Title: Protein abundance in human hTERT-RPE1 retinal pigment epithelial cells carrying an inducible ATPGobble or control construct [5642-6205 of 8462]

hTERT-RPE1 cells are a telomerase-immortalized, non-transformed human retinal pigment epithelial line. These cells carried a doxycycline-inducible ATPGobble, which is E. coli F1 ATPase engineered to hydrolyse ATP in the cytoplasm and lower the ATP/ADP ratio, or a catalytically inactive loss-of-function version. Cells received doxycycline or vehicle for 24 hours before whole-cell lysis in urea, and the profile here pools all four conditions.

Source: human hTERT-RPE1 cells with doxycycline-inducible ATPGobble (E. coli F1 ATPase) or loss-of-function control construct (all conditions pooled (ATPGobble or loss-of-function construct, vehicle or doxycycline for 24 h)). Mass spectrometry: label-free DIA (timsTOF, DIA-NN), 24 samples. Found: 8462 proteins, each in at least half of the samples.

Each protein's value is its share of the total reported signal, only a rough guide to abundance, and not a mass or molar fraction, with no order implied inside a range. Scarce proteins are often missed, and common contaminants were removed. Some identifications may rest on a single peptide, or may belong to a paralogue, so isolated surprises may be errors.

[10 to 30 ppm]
ABHD16A (Phosphatidylserine lipase ABHD16A); ABTB1 (Ankyrin repeat and BTB/POZ domain-containing protein 1); ACVR1 (Activin receptor type-1); ADAMTSL1 (ADAMTS-like protein 1); AFTPH (Aftiphilin); AGK (Acylglycerol kinase, mitochondrial); AGO3 (Protein argonaute-3); AGPAT2 (1-acyl-sn-glycerol-3-phosphate acyltransferase beta); ALKBH4 (Alpha-ketoglutarate-dependent dioxygenase alkB homolog 4); AMOTL2 (Angiomotin-like protein 2); ANKRD39 (Ankyrin repeat domain-containing protein 39); ANKS3 (Ankyrin repeat and SAM domain-containing protein 3); ANTXR1 (Anthrax toxin receptor 1); ARRB2 (Beta-arrestin-2); ASB1 (Ankyrin repeat and SOCS box protein 1); ATG2A (Autophagy-related protein 2 homolog A); ATP5MJ (ATP synthase F(0) complex subunit j, mitochondrial); ATP6V0C (V-type proton ATPase 16 kDa proteolipid subunit c); B3GALT6 (Beta-1,3-galactosyltransferase 6); B4GAT1 (Beta-1,4-glucuronyltransferase 1); BCKDK (Branched-chain alpha-ketoacid dehydrogenase kinase); BCS1L (Mitochondrial chaperone BCS1); BEX1/BEX2 (Protein BEX1); BLOC1S2 (Biogenesis of lysosome-related organelles complex 1 subunit 2); BLZF1 (Golgin-45); BNIP1 (Vesicle transport protein SEC20).
BPHL (Serine hydrolase BPHL); BRMS1L (Breast cancer metastasis-suppressor 1-like protein); C16orf87 (UPF0547 protein C16orf87); C19orf12 (Protein C19orf12); C1GALT1C1 (C1GALT1-specific chaperone 1); C1QTNF3 (Complement C1q tumor necrosis factor-related protein 3); C6orf120 (UPF0669 protein C6orf120); CAMK1D (Calcium/calmodulin-dependent protein kinase type 1D); CARD6 (Caspase recruitment domain-containing protein 6); CARNMT1 (Carnosine N-methyltransferase); CCDC137 (Coiled-coil domain-containing protein 137); CCDC59 (Thyroid transcription factor 1-associated protein 26); CCDC71L (Coiled-coil domain-containing protein 71L); CCSER2 (Serine-rich coiled-coil domain-containing protein 2); CDCA8 (Borealin); CEP192 (Centrosomal protein of 192 kDa); CERCAM (Inactive glycosyltransferase 25 family member 3); CERS6 (Ceramide synthase 6); CHD2 (Chromodomain-helicase-DNA-binding protein 2); CHFR (E3 ubiquitin-protein ligase CHFR); CHN1 (N-chimaerin); CLCN3 (H(+)/Cl(-) exchange transporter 3); CLN6 (Ceroid-lipofuscinosis neuronal protein 6); CMIP (C-Maf-inducing protein); CMTR2 (Cap-specific mRNA (nucleoside-2'-O-)-methyltransferase 2); CNST (Consortin).
COL3A1 (Collagen alpha-1(III) chain); CRIPT (Cysteine-rich PDZ-binding protein); CRTC2 (CREB-regulated transcription coactivator 2); CTNNAL1 (Alpha-catulin); CXADR (Coxsackievirus and adenovirus receptor); DCBLD1 (Discoidin, CUB and LCCL domain-containing protein 1); DHODH (Dihydroorotate dehydrogenase (quinone), mitochondrial); DHRS11 (Dehydrogenase/reductase SDR family member 11); DIP2C (Disco-interacting protein 2 homolog C); DIPK2A (Divergent protein kinase domain 2A); DNAJC1 (DnaJ homolog subfamily C member 1); DNTTIP1 (Deoxynucleotidyltransferase terminal-interacting protein 1); DPP8 (Dipeptidyl peptidase 8); DROSHA (Ribonuclease 3); DVL1 (Segment polarity protein dishevelled homolog DVL-1); EFR3A (Protein EFR3 homolog A); EMC6 (ER membrane protein complex subunit 6); EML2 (Echinoderm microtubule-associated protein-like 2); EP300 (Histone acetyltransferase p300); ERCC5 (DNA excision repair protein ERCC-5); ERRFI1 (ERBB receptor feedback inhibitor 1); EVA1B (Protein eva-1 homolog B); EVL (Ena/VASP-like protein); FADS2 (Acyl-CoA 6-desaturase); FAM111B (Serine protease FAM111B); FANCD2 (Fanconi anemia group D2 protein).
FBXO28 (F-box only protein 28); FBXO3 (F-box only protein 3); FBXO38 (F-box only protein 38); FBXO9 (F-box only protein 9); FERRY3 (Ferry endosomal RAB5 effector complex subunit 3); FEZ2 (Fasciculation and elongation protein zeta-2); FMNL2 (Formin-like protein 2); FOXC2 (Forkhead box protein C2); FPGT (Fucose-1-phosphate guanylyltransferase); FRMD4A (FERM domain-containing protein 4A); FSTL3 (Follistatin-related protein 3); GFPT2 (Glutamine--fructose-6-phosphate aminotransferase [isomerizing] 2); GIGYF1 (GRB10-interacting GYF protein 1); GMNN (Geminin); GNB1L (Guanine nucleotide-binding protein subunit beta-like protein 1); GNPTG (N-acetylglucosamine-1-phosphotransferase subunit gamma); GON4L (GON-4-like protein); GORAB (RAB6-interacting golgin); GPR89A/GPR89B (Golgi pH regulator A); GPS2 (G protein pathway suppressor 2); GSTCD (Glutathione S-transferase C-terminal domain-containing protein); GTF2E2 (Transcription initiation factor IIE subunit beta); GTF2H4 (General transcription factor IIH subunit 4); HAUS3 (HAUS augmin-like complex subunit 3); HAUS5 (HAUS augmin-like complex subunit 5); HCFC2 (Host cell factor 2).
HLA-E (HLA class I histocompatibility antigen, alpha chain E); HSP90AA5P (Putative heat shock protein HSP 90-alpha A5); IBTK (Inhibitor of Bruton tyrosine kinase); ICE2 (Little elongation complex subunit 2); IFT81 (Intraflagellar transport protein 81 homolog); IGFBP5 (Insulin-like growth factor-binding protein 5); INTS10 (Integrator complex subunit 10); INTS12 (Integrator complex subunit 12); INTS15 (Integrator complex subunit 15); IQSEC1 (IQ motif and SEC7 domain-containing protein 1); ITGB1BP1 (Integrin beta-1-binding protein 1); JAGN1 (Protein jagunal homolog 1); KATNB1 (Katanin p80 WD40 repeat-containing subunit B1); KBTBD2 (Kelch repeat and BTB domain-containing protein 2); KBTBD4 (Kelch repeat and BTB domain-containing protein 4); KIAA1549L (UPF0606 protein KIAA1549L); KIF18A (Kinesin-like protein KIF18A); KLF16 (Krueppel-like factor 16); KLHL21 (Kelch-like protein 21); KLHL5 (Kelch-like protein 5); KSR1 (Kinase suppressor of Ras 1); LAPTM4A (Lysosomal-associated transmembrane protein 4A); LDB1 (LIM domain-binding protein 1); LGALSL (Galectin-related protein); LIMS2 (LIM and senescent cell antigen-like-containing domain protein 2); LPAR1 (Lysophosphatidic acid receptor 1).
LRP10 (Low-density lipoprotein receptor-related protein 10); LRRC1 (Leucine-rich repeat-containing protein 1); LTBP1 (Latent-transforming growth factor beta-binding protein 1); LUM (Lumican); MADD (MAP kinase-activating death domain protein); MAP2K7 (Dual specificity mitogen-activated protein kinase kinase 7); MCAT (Malonyl-CoA-acyl carrier protein transacylase, mitochondrial); MCUB (Calcium uniporter regulatory subunit MCUb, mitochondrial); MDFIC (MyoD family inhibitor domain-containing protein); MECP2 (Methyl-CpG-binding protein 2); MED10 (Mediator of RNA polymerase II transcription subunit 10); MED27 (Mediator of RNA polymerase II transcription subunit 27); MED31 (Mediator of RNA polymerase II transcription subunit 31); MED8 (Mediator of RNA polymerase II transcription subunit 8); MEX3D (RNA-binding protein MEX3D); MFSD5 (Molybdate-anion transporter); MGRN1 (E3 ubiquitin-protein ligase MGRN1); MICOS10 (MICOS complex subunit MIC10); MIDEAS (Mitotic deacetylase-associated SANT domain protein); MMADHC (Cobalamin trafficking protein CblD); MOB2 (MOB kinase activator 2); MPP2 (MAGUK p55 subfamily member 2); MRM2 (rRNA methyltransferase 2, mitochondrial); MRPS12 (Small ribosomal subunit protein uS12m); MRPS24 (Small ribosomal subunit protein uS3m); MT-ND4 (NADH-ubiquinone oxidoreductase chain 4).
MT1F (Metallothionein-1F); MTIF2 (Translation initiation factor IF-2, mitochondrial); MVB12B (Multivesicular body subunit 12B); MYCBP2 (E3 ubiquitin-protein ligase MYCBP2); MYO19 (Unconventional myosin-XIX); MYO9A (Unconventional myosin-IXa); NAB2 (NGFI-A-binding protein 2); NADK (NAD kinase); NBEAL1 (Neurobeachin-like protein 1); NCOA3 (Nuclear receptor coactivator 3); NDUFA3 (NADH dehydrogenase [ubiquinone] 1 alpha subcomplex subunit 3); NDUFAF1 (Complex I intermediate-associated protein 30, mitochondrial); NDUFAF4 (NADH dehydrogenase [ubiquinone] 1 alpha subcomplex assembly factor 4); NEK4 (Serine/threonine-protein kinase Nek4); NEK6 (Serine/threonine-protein kinase Nek6); NEPRO (Nucleolus and neural progenitor protein); NFAT5 (Nuclear factor of activated T-cells 5); NFKBIB (NF-kappa-B inhibitor beta); NFKBIE (NF-kappa-B inhibitor epsilon); NGRN (Neugrin); NOCT (Nocturnin); NRBP2 (Nuclear receptor-binding protein 2); NRM (Nurim); NSRP1 (Nuclear speckle splicing regulatory protein 1); NTM (Neurotrimin); NUDT11 (Diphosphoinositol polyphosphate phosphohydrolase 3-beta).
NUP42 (Nucleoporin NUP42); NUSAP1 (Nucleolar and spindle-associated protein 1); ORC1 (Origin recognition complex subunit 1); OSBPL10 (Oxysterol-binding protein-related protein 10); P4HTM (Transmembrane prolyl 4-hydroxylase); PAM16 (Mitochondrial import inner membrane translocase subunit TIM16); PATJ (InaD-like protein); PCDH18 (Protocadherin-18); PCDH7 (Protocadherin-7); PDCD1LG2 (Programmed cell death 1 ligand 2); PDGFRB (Platelet-derived growth factor receptor beta); PDLIM3 (PDZ and LIM domain protein 3); PDZD8 (PDZ domain-containing protein 8); PEX6 (Peroxisomal ATPase PEX6); PHACTR2 (Phosphatase and actin regulator 2); PICK1 (PRKCA-binding protein); PIGG (GPI ethanolamine phosphate transferase 2, catalytic subunit); PIGU (GPI-anchor transamidase component PIGU); PIK3CA (Phosphatidylinositol 4,5-bisphosphate 3-kinase catalytic subunit alpha isoform); PJA2 (E3 ubiquitin-protein ligase Praja-2); PKIB (cAMP-dependent protein kinase inhibitor beta); PLCD1 (1-phosphatidylinositol 4,5-bisphosphate phosphodiesterase delta-1); PLEKHG2 (Pleckstrin homology domain-containing family G member 2); PLSCR1 (Phospholipid scramblase 1); POC1A (POC1 centriolar protein homolog A); POLI (DNA polymerase iota).
POLR3B (DNA-directed RNA polymerase III subunit RPC2); POLR3E (DNA-directed RNA polymerase III subunit RPC5); PPP1R3D (Protein phosphatase 1 regulatory subunit 3D); PPT2 (Lysosomal thioesterase PPT2); PRIM1 (DNA primase small subunit); PRKAA2 (5'-AMP-activated protein kinase catalytic subunit alpha-2); PRPF18 (Pre-mRNA-splicing factor 18); PRR14 (Proline-rich protein 14); PTAR1 (Protein prenyltransferase alpha subunit repeat-containing protein 1); PTGR3 (Prostaglandin reductase 3); PTPMT1 (Phosphatidylglycerophosphatase and protein-tyrosine phosphatase 1); PTPRG (Receptor-type tyrosine-protein phosphatase gamma); PTPRM (Receptor-type tyrosine-protein phosphatase mu); PUS7L (Pseudouridylate synthase PUS7L); PYGO2 (Pygopus homolog 2); PYROXD1 (Pyridine nucleotide-disulfide oxidoreductase domain-containing protein 1); QPCTL (Glutaminyl-peptide cyclotransferase-like protein); RAB24 (Ras-related protein Rab-24); RAB29 (Ras-related protein Rab-7L1); RABAC1 (Prenylated Rab acceptor protein 1); RAD1 (Cell cycle checkpoint protein RAD1); RAPGEF6 (Rap guanine nucleotide exchange factor 6); RASSF3 (Ras association domain-containing protein 3); RBSN (Rabenosyn-5); RC3H2 (Roquin-2); REPIN1 (DNA-binding protein REPIN1).
RERE (Arginine-glutamic acid dipeptide repeats protein); RFX1 (MHC class II regulatory factor RFX1); RFX5 (DNA-binding protein RFX5); RGP1 (RAB6A-GEF complex partner protein 2); RGS20 (Regulator of G-protein signaling 20); RIC8B (Chaperone Ric-8B); RIOK3 (Serine/threonine-protein kinase RIO3); RNF141 (RING finger protein 141); RNF170 (E3 ubiquitin-protein ligase RNF170); RPP21 (Ribonuclease P protein subunit p21); RPS6KC1 (Ribosomal protein S6 kinase delta-1); RPUSD2 (Pseudouridylate synthase RPUSD2); RTKN (Rhotekin); RTL8A (Retrotransposon Gag-like protein 8A); RWDD2B (RWD domain-containing protein 2B); RYBP (RING1 and YY1-binding protein); SAPCD2 (Suppressor APC domain-containing protein 2); SCLY (Selenocysteine lyase); SELENOM (Selenoprotein M); SELENOS (Selenoprotein S); SERGEF (Secretion-regulating guanine nucleotide exchange factor); SETD1A (Histone-lysine N-methyltransferase SETD1A); SETDB1 (Histone-lysine N-methyltransferase SETDB1); SH3D19 (SH3 domain-containing protein 19); SHISA2 (Protein shisa-2 homolog); SIPA1L1 (Signal-induced proliferation-associated 1-like protein 1).
SIRT3 (NAD-dependent protein deacetylase sirtuin-3, mitochondrial); SIX4 (Homeobox protein SIX4); SLBP (Histone RNA hairpin-binding protein); SLC33A1 (Acetyl-coenzyme A transporter 1); SLC38A10 (Solute carrier family 38 member 10); SLC7A6OS (Probable RNA polymerase II nuclear localization protein SLC7A6OS); SLC9A6 (Sodium/hydrogen exchanger 6); SNAPC5 (snRNA-activating protein complex subunit 5); SNX16 (Sorting nexin-16); SNX30 (Sorting nexin-30); SNX7 (Sorting nexin-7); SOX9 (Transcription factor SOX-9); SPEN (Msx2-interacting protein); SRCAP (Helicase SRCAP); SRF (Serum response factor); STXBP4 (Syntaxin-binding protein 4); SURF1 (Surfeit locus protein 1); SURF2 (Surfeit locus protein 2); SYF2 (Pre-mRNA-splicing factor SYF2); SYNGR2 (Synaptogyrin-2); SYNGR3 (Synaptogyrin-3); SYT1 (Synaptotagmin-1); TAF2 (Transcription initiation factor TFIID subunit 2); TAF4 (Transcription initiation factor TFIID subunit 4); TAF5 (Transcription initiation factor TFIID subunit 5); TANGO6 (Transport and Golgi organization protein 6 homolog).
TARS2 (Threonine--tRNA ligase, mitochondrial); TAX1BP1 (Tax1-binding protein 1); TBC1D22B (TBC1 domain family member 22B); TCAF2 (TRPM8 channel-associated factor 2); TCEAL1 (Transcription elongation factor A protein-like 1); TCTN3 (Tectonic-3); TEX30 (Testis-expressed protein 30); TFE3 (Transcription factor E3); TGS1 (Trimethylguanosine synthase); THAP11 (THAP domain-containing protein 11); TLE4 (Transducin-like enhancer protein 4); TMEM120A (Transmembrane protein 120A); TMEM65 (Transmembrane protein 65); TMPPE (Transmembrane protein with metallophosphoesterase domain); TNRC6A (Trinucleotide repeat-containing gene 6A protein); TONSL (Tonsoku-like protein); TPCN1 (Two pore channel protein 1); TPRN (Taperin); TRAM2 (Translocating chain-associated membrane protein 2); TRHDE (Thyrotropin-releasing hormone-degrading ectoenzyme); TRIM11 (E3 ubiquitin-protein ligase TRIM11); TRIM37 (E3 ubiquitin-protein ligase TRIM37); TRMT10A (tRNA methyltransferase 10 homolog A); TRMT11 (tRNA (guanine(10)-N(2))-methyltransferase TRMT11); TRMU (Mitochondrial tRNA-specific 2-thiouridylase 1); TRPT1 (tRNA 2'-phosphotransferase 1).
TSPAN9 (Tetraspanin-9); TSR3 (18S rRNA aminocarboxypropyltransferase); TULP3 (Tubby-related protein 3); UAP1L1 (UDP-N-acetylhexosamine pyrophosphorylase-like protein 1); UBE2W (Ubiquitin-conjugating enzyme E2 W); UNC93B1 (Protein unc-93 homolog B1); USP32 (Ubiquitin carboxyl-terminal hydrolase 32); USP38 (Ubiquitin carboxyl-terminal hydrolase 38); WASF1 (Actin-binding protein WASF1); WDSUB1 (WD repeat, SAM and U-box domain-containing protein 1); WNT5A (Protein Wnt-5a); WRAP73 (WD repeat-containing protein WRAP73); YEATS2 (YEATS domain-containing protein 2); ZBTB21 (Zinc finger and BTB domain-containing protein 21); ZBTB7A (Zinc finger and BTB domain-containing protein 7A); ZCCHC3 (Zinc finger CCHC domain-containing protein 3); ZCCHC4 (rRNA N(6)-adenosine-methyltransferase ZCCHC4); ZDHHC17 (Palmitoyltransferase ZDHHC17); ZER1 (Protein zer-1 homolog); ZHX2 (Zinc fingers and homeoboxes protein 2); ZNF592 (Zinc finger protein 592); ZNF609 (Zinc finger protein 609); ZNHIT3 (Zinc finger HIT domain-containing protein 3).

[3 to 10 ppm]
ABHD6 (Monoacylglycerol lipase ABHD6); ABL1 (Tyrosine-protein kinase ABL1); ACSF3 (Malonate--CoA ligase ACSF3, mitochondrial); ACTG1 (Actin, cytoplasmic 2); ACTR5 (Actin-related protein 5); ADGRL4 (Adhesion G protein-coupled receptor L4); AGFG2 (Arf-GAP domain and FG repeat-containing protein 2); AIRIM (AFG2-interacting ribosome maturation factor); ALKBH3 (Alpha-ketoglutarate-dependent dioxygenase alkB homolog 3); AMBRA1 (Activating molecule in BECN1-regulated autophagy protein 1).
AMIGO2 (Amphoterin-induced protein 2); AMMECR1L (AMMECR1-like protein); ANKRD1 (Ankyrin repeat domain-containing protein 1); AP5B1 (AP-5 complex subunit beta-1); ARHGAP23 (Rho GTPase-activating protein 23); ARL5B (ADP-ribosylation factor-like protein 5B); ARMCX1 (Armadillo repeat-containing X-linked protein 1); ASPM (Abnormal spindle-like microcephaly-associated protein); ATR (Serine/threonine-protein kinase ATR); ATXN1L (Ataxin-1-like).
BAK1 (Bcl-2 homologous antagonist/killer); BAZ2A (Bromodomain adjacent to zinc finger domain protein 2A); BBS1 (BBSome complex member BBS1); BCAS3 (BCAS3 microtubule associated cell migration factor); BCAT2 (Branched-chain-amino-acid aminotransferase, mitochondrial); BET1L (BET1-like protein); BRD7 (Bromodomain-containing protein 7); BRIP1 (Fanconi anemia group J protein); BTBD10 (BTB/POZ domain-containing protein 10); BUD13 (BUD13 homolog).
C2orf69 (Mitochondrial protein C2orf69); C7orf25 (UPF0415 protein C7orf25); CCP110 (Centriolar coiled-coil protein of 110 kDa); CDC45 (Cell division control protein 45 homolog); CDCA7L (Cell division cycle-associated 7-like protein); CDK5RAP1 (Mitochondrial tRNA methylthiotransferase CDK5RAP1); CENPU (Centromere protein U); CHPF2 (Chondroitin sulfate glucuronyltransferase); CIBAR1 (CBY1-interacting BAR domain-containing protein 1); CIZ1 (Cip1-interacting zinc finger protein).
CNTRL (Centriolin); COL5A2 (Collagen alpha-2(V) chain); COMP (Cartilage oligomeric matrix protein); CRADD (Death domain-containing protein CRADD); CRELD1 (Protein disulfide isomerase CRELD1); CRTC3 (CREB-regulated transcription coactivator 3); CTCF (Transcriptional repressor CTCF); D2HGDH (D-2-hydroxyglutarate dehydrogenase, mitochondrial); DCAF11 (DDB1- and CUL4-associated factor 11); DDX28 (Probable ATP-dependent RNA helicase DDX28).
DHTKD1 (2-oxoadipate dehydrogenase complex component E1); DIS3L (DIS3-like exonuclease 1); DKK3 (Dickkopf-related protein 3); DNAL1 (Dynein axonemal light chain 1); DTL (Denticleless protein homolog); E2F4 (Transcription factor E2F4); EDIL3 (EGF-like repeat and discoidin I-like domain-containing protein 3); ERCC3 (General transcription and DNA repair factor IIH helicase/translocase subunit XPB); EYA3 (Protein phosphatase EYA3); F9 (Coagulation factor IX).
FADS1 (Acyl-CoA (8-3)-desaturase); FAM219A (Protein FAM219A); FAM83H (Protein FAM83H); FAR1 (Fatty acyl-CoA reductase 1); FARS2 (Phenylalanine--tRNA ligase, mitochondrial); FBXL12 (F-box/LRR-repeat protein 12); FBXL17 (F-box/LRR-repeat protein 17); FBXO11 (F-box only protein 11); FBXO5 (F-box only protein 5); FHIP2B (FHF complex subunit HOOK-interacting protein 2B).
FLCN (Folliculin); FNIP1 (Folliculin-interacting protein 1); FOSL1 (Fos-related antigen 1); FOXK2 (Forkhead box protein K2); FOXP4 (Forkhead box protein P4); FUNDC2 (FUN14 domain-containing protein 2); GAS2L1 (GAS2-like protein 1); GATB (Glutamyl-tRNA(Gln) amidotransferase subunit B, mitochondrial); GDF6 (Growth/differentiation factor 6); GFOD2 (Glucose-fructose oxidoreductase domain-containing protein 2).
GFRA1 (GDNF family receptor alpha-1); GIPC2 (PDZ domain-containing protein GIPC2); GLI2 (Zinc finger protein GLI2); GPNMB (Transmembrane glycoprotein NMB); GPR180 (Integral membrane protein GPR180); GPRIN1 (G protein-regulated inducer of neurite outgrowth 1); GRAMD1A (Protein Aster-A); GTF2IRD1 (General transcription factor II-I repeat domain-containing protein 1); HSD17B7 (3-keto-steroid reductase/17-beta-hydroxysteroid dehydrogenase 7); HSPA12B (Heat shock 70 kDa protein 12B).
HSPB6 (Heat shock protein beta-6); IFT122 (Intraflagellar transport protein 122 homolog); INO80C (INO80 complex subunit C); INPP4A (Inositol polyphosphate-4-phosphatase type I A); ISG20L2 (Interferon-stimulated 20 kDa exonuclease-like 2); JAM3 (Junctional adhesion molecule C); KCTD21 (BTB/POZ domain-containing protein KCTD21); KIAA0753 (Protein moonraker); KIFC3 (Kinesin-like protein KIFC3); KMT2C (Histone-lysine N-methyltransferase 2C).
LIPA (Lysosomal acid lipase/cholesteryl ester hydrolase); LIX1L (LIX1-like protein); LMAN2L (VIP36-like protein); LRCH2 (Leucine-rich repeat and calponin homology domain-containing protein 2); MAD2L2 (Mitotic spindle assembly checkpoint protein MAD2B); MAPKAPK5 (MAP kinase-activated protein kinase 5); MAPKBP1 (Mitogen-activated protein kinase-binding protein 1); MBD1 (Methyl-CpG-binding domain protein 1); MCAM (Cell surface glycoprotein MUC18); MCL1 (Induced myeloid leukemia cell differentiation protein Mcl-1).
MCRIP2 (MAPK regulated corepressor interacting protein 2); MECR (Enoyl-[acyl-carrier-protein] reductase, mitochondrial); MED13L (Mediator of RNA polymerase II transcription subunit 13-like); MED24 (Mediator of RNA polymerase II transcription subunit 24); MEN1 (Menin); MFGE8 (Lactadherin); MRPL35 (Large ribosomal subunit protein bL35m); MRPL42 (Large ribosomal subunit protein mL42); MRPL52 (Large ribosomal subunit protein mL52); MTSS2 (Protein MTSS 2).
NABP2 (SOSS complex subunit B1); NACC2 (Nucleus accumbens-associated protein 2); NAGLU (Alpha-N-acetylglucosaminidase); NAT1 (Arylamine N-acetyltransferase 1); NAXD (ATP-dependent (S)-NAD(P)H-hydrate dehydratase); NEIL2 (Endonuclease 8-like 2); NKAPD1 (Uncharacterized protein NKAPD1); NOL8 (Nucleolar protein 8); NPRL3 (GATOR1 complex protein NPRL3); NSMCE2 (E3 SUMO-protein ligase NSE2).
NUBPL (Iron-sulfur cluster transfer protein NUBPL); NUDT18 (8-oxo-dGDP phosphatase NUDT18); OGFRL1 (Opioid growth factor receptor-like protein 1); PAN3 (PAN2-PAN3 deadenylation complex subunit PAN3); PANK3 (Pantothenate kinase 3); PBX2 (Pre-B-cell leukemia transcription factor 2); PBX3 (Pre-B-cell leukemia transcription factor 3); PDCD2 (Programmed cell death protein 2); PDE3A (cGMP-inhibited 3',5'-cyclic phosphodiesterase 3A); PEX11B (Peroxisomal membrane protein 11B).
PEX26 (Peroxisome assembly protein 26); PGS1 (CDP-diacylglycerol--glycerol-3-phosphate 3-phosphatidyltransferase, mitochondrial); PHF21A (PHD finger protein 21A); PHKA2 (Phosphorylase b kinase regulatory subunit alpha, liver isoform); PIAS4 (E3 SUMO-protein ligase PIAS4); PIK3R1 (Phosphatidylinositol 3-kinase regulatory subunit alpha); PLCD3 (1-phosphatidylinositol 4,5-bisphosphate phosphodiesterase delta-3); PMS2 (Mismatch repair endonuclease PMS2); POLE2 (DNA polymerase epsilon subunit 2); POU2F1 (POU domain, class 2, transcription factor 1).
PSEN1 (Presenilin-1); PSRC1 (Proline/serine-rich coiled-coil protein 1); PTDSS2 (Phosphatidylserine synthase 2); PTN (Pleiotrophin); PTPRE (Receptor-type tyrosine-protein phosphatase epsilon); PTS (6-pyruvoyl tetrahydrobiopterin synthase); PTTG2 (Securin-2); R3HDM2 (R3H domain-containing protein 2); RAB43 (Ras-related protein Rab-43); RABL2B (Rab-like protein 2B).
RALGPS2 (Ras-specific guanine nucleotide-releasing factor RalGPS2); RANGRF (Ran guanine nucleotide release factor); RFXANK (DNA-binding protein RFXANK); RHOBTB3 (Rho-related BTB domain-containing protein 3); RHOJ (Rho-related GTP-binding protein RhoJ); RIT1 (GTP-binding protein Rit1); RMI1 (RecQ-mediated genome instability protein 1); RMND1 (Required for meiotic nuclear division protein 1 homolog); RNF123 (E3 ubiquitin-protein ligase RNF123); RNF34 (E3 ubiquitin-protein ligase RNF34).
RP9 (Retinitis pigmentosa 9 protein); RPP38 (Ribonuclease P protein subunit p38); SAP130 (Histone deacetylase complex subunit SAP130); SELENOT (Thioredoxin reductase-like selenoprotein T); SERINC3 (Serine incorporator 3); SFT2D3 (Vesicle transport protein SFT2C); SHB (SH2 domain-containing adapter protein B); SIK3 (Serine/threonine-protein kinase SIK3); SIRT6 (NAD-dependent protein deacylase sirtuin-6); SKA1 (SKA complex subunit 1).
SLC1A4 (Neutral amino acid transporter A); SLC25A30 (Kidney mitochondrial carrier protein 1); SLC25A40 (Mitochondrial glutathione transporter SLC25A40); SLC30A6 (Zinc transporter 6); SLC5A6 (Sodium-dependent multivitamin transporter); SMAD1 (Mothers against decapentaplegic homolog 1); SMIM10L1 (Small integral membrane protein 10-like protein 1); SNX29 (Sorting nexin-29); SOCS6 (Suppressor of cytokine signaling 6); SP2 (Transcription factor Sp2).
SVBP (Small vasohibin-binding protein); TAB3 (TGF-beta-activated kinase 1 and MAP3K7-binding protein 3); TAF1 (Transcription initiation factor TFIID subunit 1); TBC1D10A (TBC1 domain family member 10A); TCF3 (Transcription factor E2-alpha); TFPI (Tissue factor pathway inhibitor); TIMELESS (Protein timeless homolog); TIMM21 (Mitochondrial import inner membrane translocase subunit Tim21); TIMP2 (Metalloproteinase inhibitor 2); TK2 (Thymidine kinase 2, mitochondrial).
TLE1 (Transducin-like enhancer protein 1); TM7SF2 (Delta(14)-sterol reductase TM7SF2); TMEM222 (Transmembrane protein 222); TNK2 (Activated CDC42 kinase 1); TRPM4 (Transient receptor potential cation channel subfamily M member 4); TSPAN13 (Tetraspanin-13); TTC21B (Tetratricopeptide repeat protein 21B); TXNL4A (Thioredoxin-like protein 4A); TXNL4B (Thioredoxin-like protein 4B); UCKL1 (Uridine-cytidine kinase-like 1).
UNG (Uracil-DNA glycosylase); UTP23 (rRNA-processing protein UTP23 homolog); VHL (von Hippel-Lindau disease tumor suppressor); VLDLR (Very low-density lipoprotein receptor); VPS13B (Intermembrane lipid transfer protein VPS13B); XPA (DNA repair protein complementing XP-A cells); YAE1 (Protein YAE1 homolog); YIPF2 (Protein YIPF2); YOD1 (Ubiquitin thioesterase OTU1); ZCRB1 (Zinc finger CCHC-type and RNA-binding motif-containing protein 1).
ZDHHC20 (Palmitoyltransferase ZDHHC20); ZEB2 (Zinc finger E-box-binding homeobox 2); ZFAND6 (AN1-type zinc finger protein 6); ZFYVE21 (Zinc finger FYVE domain-containing protein 21); ZFYVE26 (Zinc finger FYVE domain-containing protein 26); ZNF143 (Zinc finger protein 143); ZNF280C (Zinc finger protein 280C); ZNF532 (Zinc finger protein 532); ZYG11B (Protein zyg-11 homolog B).